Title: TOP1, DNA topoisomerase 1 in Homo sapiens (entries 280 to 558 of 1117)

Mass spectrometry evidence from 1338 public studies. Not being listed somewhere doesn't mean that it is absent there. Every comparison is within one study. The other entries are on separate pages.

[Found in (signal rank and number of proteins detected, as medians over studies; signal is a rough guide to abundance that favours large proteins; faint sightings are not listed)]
- MO3.13 cells  #310 of 1800 (4 studies, 35 to 1200)
- MFM223 and MDA-MB-231 cells  #600 of 6900 (1 study)
- liver metastasis  #600 of 7000 (1 study)
- VCaP cells  #570 of 6300 (2 studies, 190 to 950)
- DLD-1 cells  #470 of 4200 (8 studies, middle half 410 to 660)
- SH-SY5Y cells  #620 of 7300 (14 studies, middle half 290 to 810)
- IGROV1 cells  #520 of 5200 (1 study)
- BT-549 cells  #560 of 5900 (4 studies, 160 to 940)
- 92-1 cells  #400 of 2900 (1 study)
- triple-negative breast cancer cells  #350 of 2300 (1 study)
- patient-derived tumoroids  #600 of 6600 (1 study)
- Merkel cell carcinoma xenograft tumor (Homo sapiens with Mus musculus)  #760 of 11000 (1 study)
- fibroblasts  #560 of 5700 (6 studies, 180 to 2500)
- mammary epithelial and breast cancer cell lines  #490 of 4300 (1 study)
- 3D bone model  #430 of 3300 (1 study)
- HBEC3-KT cells  #510 of 4600 (1 study)
- MCF10A cells  #500 of 4500 (10 studies, middle half 420 to 740)
- MCF7-TR cells  #270 of 1300 (1 study)
- iPSC-derived myoblasts  #570 of 5700 (1 study)
- N/TERT keratinocytes  #520 of 4700 (1 study)
- retinal pigment epithelium  #640 of 7100 (1 study)
- NCI-H1975 cells  #560 of 5500 (2 studies, 280 to 840)
- naive pluripotent stem cells  #500 of 4300 (1 study)
- MKL-1 cells (Homo sapiens with Merkel cell polyomavirus)  #480 of 3900 (1 study)
- 22Rv1 cells  #540 of 5100 (8 studies, middle half 250 to 830)
- OECM-1 cells  #620 of 6700 (1 study)
- MNT-1 cells  #580 of 5800 (2 studies, 510 to 650)
- HaCaT cells  #530 of 4900 (6 studies, 160 to 1200)
- LP-1 cells  #690 of 8100 (1 study)
- BxPC-3 cells  #450 of 3300 (3 studies, 440 to 540)
- double-positive cells  #590 of 5800 (1 study)
- THP-1 cells (Homo sapiens with Mycobacterium marinum)  #430 of 3100 (1 study)
- A2780 cells  #670 of 7300 (3 studies, 490 to 1900)
- testis  #590 of 5700 (1 study)
- K562 cells  #600 of 5900 (23 studies, middle half 470 to 950)
- IMR-32 cells  #440 of 3200 (1 study)
- neurons  #600 of 5800 (1 study)
- ventricular zone  #400 of 2600 (1 study)
- iPS cells  #460 of 3400 (5 studies, 300 to 590)
- JHOC-5 cells  #650 of 6900 (2 studies, 550 to 760)
- NT2-D1 cells  #550 of 4800 (1 study)
- SCC-25 cells  #450 of 3300 (1 study)
- CD4+ T cells  #570 of 5200 (4 studies, 280 to 880)
- HT-1080 cells  #560 of 5000 (5 studies, 230 to 2100)
- iPSC-derived microglia  #660 of 6700 (2 studies, 280 to 1000)
- MKN cells  #380 of 2200 (1 study)
- intracellular in epithelial cells (Pseudomonas aeruginosa with Homo sapiens)  #530 of 4200 (1 study)
- IMR-90 cells  #700 of 7500 (1 study)
- intermediate monocytes  #520 of 4100 (1 study)
- NCI-H2030 cells  #620 of 5600 (2 studies, 380 to 850)
- MRC-5 cells  #490 of 3500 (3 studies, 470 to 880)
- COR-L24 cells  #760 of 8500 (1 study)
- HCCLM3 cells  #630 of 5800 (1 study)
- pluripotent stem cell-derived neurons  #520 of 4100 (1 study)
- colon organoids  #610 of 5400 (2 studies, 410 to 800)
- BE(2)-C cells  #610 of 5400 (2 studies, 540 to 680)
- Mast97 cells  #770 of 8700 (1 study)
- NCI-H23 cells  #610 of 5400 (2 studies, 480 to 740)
- Expi293F cells  #480 of 3400 (1 study)
- MelJuSo cells  #590 of 5000 (2 studies, 260 to 920)
- ERα-CALUX cells  #570 of 4700 (1 study)
- H1944 cells  #430 of 2700 (1 study)
- AsPC-1 cells  #530 of 4000 (3 studies, 270 to 1200)
- endothelial cells  #550 of 4300 (1 study)
- HepAD38 cells  #560 of 4400 (1 study)
- trophoblast stem cells  #560 of 4400 (1 study)
- tumor  #670 of 6200 (1 study)
- MEG-01 cells  #730 of 7300 (2 studies, 710 to 750)
- enteroids  #680 of 6300 (1 study)
- LN-18 cells  #410 of 2300 (1 study)
- C3A cells  #510 of 3400 (1 study)
- iPSC-derived podocytes  #510 of 3400 (1 study)
- KM12SM cells  #710 of 6700 (1 study)
- brain organoids (Homo sapiens with Oropouche virus)  #630 of 5200 (1 study)
- iPSC-derived endothelial cells  #720 of 6700 (1 study)
- WI-38 cells  #440 of 2500 (1 study)
- WM989-A6-G3 cells  #150 of 280 (1 study)
- VL-17A cells  #690 of 6100 (1 study)
- Huh1 cells  #680 of 5900 (2 studies, 540 to 820)
- NBL-S cells  #560 of 3900 (1 study)
- GAMG cells  #740 of 7000 (2 studies, 420 to 1100)
- ALL-SIL cells  #510 of 3300 (1 study)
- NIH:OVCAR-3 cells  #630 of 4900 (1 study)
- SW620 cells  #640 of 5000 (6 studies, 160 to 1500)
- intrahepatic cholangiocarcinoma cell lines  #460 of 2700 (1 study)
- metastatic pancreatic ductal adenocarcinoma tumor  #760 of 7000 (1 study)
- bladder cancer cell lines  #630 of 4900 (1 study)
- QBI-293 cells  #760 of 7000 (1 study)
- SK-MEL-2 cells  #740 of 6600 (1 study)
- HPNE cells  #640 of 4900 (1 study)
- HFF-1 cells (Homo sapiens with Human betaherpesvirus 5)  #650 of 5100 (1 study)
- pancreatic ductal adenocarcinoma cells  #350 of 1400 (1 study)
- OVSAHO cells  #640 of 5000 (1 study)
- SK-MEL-239 cells  #630 of 4700 (1 study)
- placenta barrier model  #770 of 7000 (1 study)
- iPSC-derived astrocytes  #760 of 6800 (4 studies, 240 to 1500)
- SK-N-BE(2)-C cells  #640 of 4700 (1 study)
- astrocytes  #590 of 4000 (3 studies, 450 to 990)
- brain endothelial cells  #860 of 8500 (1 study)
- U251 cells  #690 of 5400 (3 studies, 340 to 1000)
- WM-266-4 cells  #460 of 2500 (1 study)
- iPSC-derived neurons  #770 of 6800 (6 studies, 350 to 2000)
- placental villi (Homo sapiens with Zika virus)  #530 of 3200 (1 study)
- cancer-associated fibroblasts  #770 of 6700 (2 studies, 380 to 1200)
- SUIT-2.028 cells  #400 of 1700 (1 study)
- KM12C cells  #780 of 6800 (1 study)
- AC16 cells  #760 of 6500 (2 studies, 630 to 900)
- placental villi  #540 of 3200 (1 study)
- LNCaP cells  #670 of 5000 (8 studies, middle half 430 to 710)
- chorionic villi  #320 of 1100 (2 studies, 250 to 390)
- osteoblasts  #800 of 7100 (1 study)
- low-density neutrophils  #550 of 3200 (1 study)
- BT-20 cells  #750 of 6000 (2 studies, 80 to 1400)
- iPSC-derived cardiomyocyte differentiation culture  #630 of 4400 (1 study)
- Ewing sarcoma cells  #830 of 7300 (1 study)
- leukemic stem/progenitor cells  #860 of 7800 (1 study)
- NCI-H1650 cells  #560 of 3300 (1 study)
- activated CD4+ T cells  #570 of 3400 (1 study)
- LM3 cells  #710 of 5300 (1 study)
- LPS141 cells  #800 of 6600 (1 study)
- naive T cells  #720 of 5400 (1 study)
- neural stem cells  #910 of 8400 (2 studies, 340 to 1500)
- BT-474 cells  #780 of 6100 (3 studies, 540 to 2300)
- A1847 cells  #660 of 4400 (1 study)
- trophectoderm stem cells  #550 of 3000 (1 study)
- A-498 cells  #740 of 5300 (2 studies, 590 to 890)
- medulloblastoma  #880 of 7700 (2 studies, 590 to 1200)
- HCC827 cells  #680 of 4500 (2 studies, 340 to 1000)
- kidney endothelial cells  #930 of 8500 (1 study)
- HEK293T cells (Homo sapiens with Human immunodeficiency virus 2)  #290 of 820 (1 study)
- SK-N-SH cells (Homo sapiens with Japanese encephalitis virus)  #570 of 3200 (1 study)
- DU145 cells  #800 of 6200 (2 studies, 510 to 1100)
- HFFF2 cells  #830 of 6700 (1 study)
- MM.1S cells  #770 of 5600 (8 studies, middle half 570 to 1200)
- A549 cells (Homo sapiens with Influenza B virus)  #750 of 5300 (1 study)
- HEK293 Flp-In cells  #950 of 8400 (1 study)
- Panc-1 cells  #800 of 5900 (7 studies, 240 to 1200)
- ARPE-19 cells  #850 of 6600 (2 studies, 340 to 1400)
- SK-HEP-1 cells  #640 of 3600 (1 study)
- A549 cells (Homo sapiens with Severe acute respiratory syndrome coronavirus 2)  #670 of 4100 (4 studies, 400 to 1100)
- UPMM3 cells  #600 of 3200 (1 study)
- PNT1A cells  #770 of 5300 (1 study)
- KURAMOCHI cells  #750 of 5100 (1 study)
- mobilized peripheral blood CD34+ cells  #970 of 8300 (1 study)
- cholangiocytes  #920 of 7500 (1 study)
- H4 cells  #760 of 5100 (1 study)
- H1688 cells  #500 of 2200 (1 study)
- HGEK-16 gingival keratinocytes (Homo sapiens with Aggregatibacter aphrophilus)  #620 of 3300 (1 study)
- T cells  #690 of 4200 (6 studies, 210 to 1600)
- U2OS cells  #790 of 5400 (17 studies, middle half 530 to 980)
- Capan-2 cells  #650 of 3700 (2 studies, 390 to 920)
- lung endothelial cells  #1000 of 8500 (1 study)
- SaOS-2 cells  #790 of 5400 (2 studies, 680 to 910)
- choroid plexus organoids  #860 of 6300 (1 study)
- BJ-5ta cells  #870 of 6400 (1 study)
- HSMM-C3 cells  #700 of 4100 (1 study)
- MOLM-13 cells  #760 of 4800 (4 studies, 400 to 1400)
- EGI-1 cells  #840 of 5800 (1 study)
- LS174T cells  #760 of 4700 (2 studies, 420 to 1100)
- NCI-H838 cells  #620 of 3100 (1 study)
- induced regulatory T cells  #660 of 3500 (1 study)
- SK-N-SH cells (Homo sapiens with West Nile virus)  #640 of 3200 (1 study)
- pancreatic neuroendocrine neoplasm  #940 of 7000 (1 study)
- DAOY cells  #870 of 5900 (2 studies, 690 to 1000)
- SK-N-SH cells  #660 of 3300 (1 study)
- HUVEC  #890 of 6000 (7 studies, 310 to 1400)
- Huh7 xenograft tumor (Homo sapiens with Mus musculus)  #760 of 4400 (1 study)
- NUGC cells  #540 of 2200 (1 study)
- hESC-derived organoids  #970 of 7200 (1 study)
- ACH-3P cells  #590 of 2600 (1 study)
- T47D cells  #750 of 4300 (8 studies, middle half 600 to 890)
- HFE cells  #470 of 1700 (1 study)
- LGG275 astrocytoma cells  #840 of 5300 (1 study)
- bone marrow-derived mesenchymal stromal cells  #300 of 650 (1 study)
- lung tumor  #810 of 4700 (5 studies, 770 to 2100)
- UMRC-2 cells  #580 of 2400 (1 study)
- umbilical vein endothelial cells  #760 of 4100 (6 studies, 340 to 1300)
- ovarian carcinoma  #790 of 4400 (1 study)
- HGEK-16 gingival keratinocytes (Homo sapiens with Aggregatibacter aphrophilus with Aggregatibacter actinomycetemcomitans)  #700 of 3300 (1 study)
- iPSC-derived dopaminergic neurons  #1100 of 8800 (1 study)
- HGEK-16 gingival keratinocytes (Homo sapiens with Aggregatibacter actinomycetemcomitans)  #700 of 3300 (1 study)
- colorectal cancer organoids  #960 of 6200 (3 studies, 94 to 1200)
- ovarian tumor  #1000 of 7300 (3 studies, 810 to 1800)
- HGEK-16 gingival keratinocytes  #680 of 3100 (1 study)
- BeWo b30 cells  #780 of 4000 (1 study)
- OV81.2 cells  #1000 of 7200 (1 study)
- HEK293T cells (Homo sapiens with Human immunodeficiency virus 1)  #350 of 800 (1 study)
- RPE1 cells  #750 of 3700 (4 studies, 340 to 1300)
- granulosa cells  #780 of 4000 (4 studies, 660 to 1000)
- H1975 cells  #680 of 3000 (1 study)
- Patu-T cells  #660 of 2800 (1 study)
- iPSC-derived cortical neurons  #920 of 5500 (2 studies, 490 to 1400)
- regulatory T cells  #700 of 3100 (1 study)
- lateral ganglionic eminence  #350 of 770 (1 study)
- HPDE cells  #640 of 2500 (1 study)
- prostate cancer organoids  #1100 of 7100 (1 study)
- UPMD2 cells  #720 of 3200 (1 study)
- neutrophils  #710 of 3100 (4 studies, 590 to 1300)
- podocytes  #670 of 2700 (2 studies, 620 to 710)
- peripheral blood mononuclear cells  #990 of 5900 (5 studies, 300 to 1800)
- pelvis  #960 of 5400 (1 study)
- maternal-fetal contact region  #460 of 1200 (1 study)
- cardiac endothelial cells  #1200 of 8400 (1 study)
- SK-BR-3 cells  #990 of 5600 (3 studies, 440 to 1700)
- SK-OV-3 cells  #880 of 4400 (4 studies, 500 to 1100)
- brain microvascular endothelial cells  #930 of 4900 (5 studies, 780 to 1200)
- breast tumor  #880 of 4400 (6 studies, 650 to 2700)
- vertebra  #1000 of 5700 (1 study)
- liver endothelial cells  #1200 of 8400 (1 study)
- iPSC-derived cardiomyocytes  #920 of 4600 (8 studies, middle half 450 to 1300)
- blood outgrowth endothelial cells  #1200 of 8300 (1 study)
- naive B cells  #780 of 3300 (2 studies, 590 to 960)
- bone marrow leukemic blasts  #630 of 2200 (1 study)
- intestinal organoid monolayers (Homo sapiens with microbial community)  #1100 of 6300 (1 study)
- RCC4 cells  #1100 of 6300 (1 study)
- ChiPS4 cells  #860 of 3900 (1 study)
- ECRF24 cells  #800 of 3300 (1 study)
- pelvis bone marrow  #1000 of 5500 (1 study)
- craniopharyngioma  #840 of 3600 (1 study)
- epidermal keratinocytes  #820 of 3400 (2 studies, 580 to 1000)
- conventional CD4+ T cells  #770 of 3000 (1 study)
- cardiac organoids  #1000 of 5200 (2 studies, 750 to 1300)
- RPTEC/TERT1 cells  #810 of 3300 (2 studies, 520 to 1100)
- neuroepithelial stem cells  #800 of 3200 (1 study)
- OE19 cells  #810 of 3200 (1 study)
- QH cells  #840 of 3500 (1 study)
- blood neutrophils  #880 of 3800 (9 studies, middle half 750 to 980)
- pancreatic duct-like organoids  #1000 of 5200 (2 studies, 610 to 1400)
- CD3+ T cells  #790 of 3100 (1 study)
- memory T cells  #1100 of 5500 (1 study)
- skin tumor  #1200 of 6500 (1 study)
- medial ganglionic eminence  #400 of 760 (1 study)
- A431 cells  #1100 of 6200 (4 studies, 440 to 1700)
- pancreatic stellate cells  #940 of 4200 (1 study)
- endothelial colony forming cells  #1300 of 8300 (1 study)
- glioblastoma cells  #1200 of 6400 (5 studies, 290 to 2200)
- SNU-387 cells  #1200 of 6300 (2 studies, 1100 to 1300)
- GSC456 glioblastoma stem cells  #1200 of 7000 (1 study)
- BT40 cells  #1000 of 4600 (1 study)
- nasal mucosa  #940 of 4000 (1 study)
- bronchial epithelial cells  #900 of 3600 (2 studies, 710 to 1100)
- SQ20B cells  #850 of 3200 (1 study)
- bronchial epithelial cells (Homo sapiens with Severe acute respiratory syndrome coronavirus 2)  #1100 of 5400 (1 study)
- esophagus  #1100 of 5800 (3 studies, 620 to 2200)
- CD4+ CAR-T cells  #1100 of 5100 (1 study)
- UPMM2 cells  #820 of 3000 (1 study)
- synovial membrane  #1300 of 7000 (1 study)
- ACHN cells  #880 of 3400 (1 study)
- bronchial epithelial cells (Homo sapiens with Severe acute respiratory syndrome-related coronavirus)  #1100 of 5400 (1 study)
- bone marrow  #940 of 3800 (2 studies, 730 to 1100)
- tonsil  #1100 of 5000 (1 study)
- NCI-H292 cells  #1200 of 6000 (1 study)
- prefrontal cortex  #1400 of 8500 (1 study)
- CHLA-266 cells  #810 of 2700 (1 study)
- hepatic stellate cells  #1200 of 6400 (1 study)
- aortic smooth muscle cells  #1100 of 5300 (1 study)
- skin-derived mast cells  #1000 of 4100 (1 study)
- kidney organoids  #970 of 3800 (2 studies, 500 to 1400)
- cortical neurons  #730 of 2200 (1 study)
- A549-ACE2 cells (Homo sapiens with Severe acute respiratory syndrome-related coronavirus)  #1200 of 5700 (1 study)
- meibomian gland carcinoma cells  #980 of 3800 (1 study)
- umbilical cord blood  #750 of 2200 (1 study)
- patient-derived glioblastoma cells  #1000 of 4100 (1 study)
- HEK293A cells  #1100 of 4400 (1 study)
- olfactory neuroepithelial cells  #880 of 2900 (1 study)
- H4 neuroglioma cells  #950 of 3500 (1 study)
- colon goblet cells  #1300 of 6800 (1 study)
- bronchoalveolar lavage fluid  #1100 of 4600 (1 study)
- foreskin fibroblasts  #900 of 3000 (3 studies, 680 to 1600)
- Caki-2 cells  #950 of 3300 (1 study)
- endometrial organoids  #540 of 1100 (1 study)
- UM-UC-3 cells  #1100 of 4100 (2 studies, 530 to 1600)
- 2-cell embryo  #1300 of 6100 (1 study)
- HCC38 cells  #520 of 960 (1 study)
- pancreas  #1200 of 5400 (4 studies, 810 to 1600)
- myospheres  #840 of 2500 (1 study)
- B cells  #910 of 2900 (3 studies, 210 to 1000)
- limbal epithelial stem cells  #1100 of 4100 (1 study)
- mesenchymal stem cells  #1200 of 4800 (4 studies, 300 to 1300)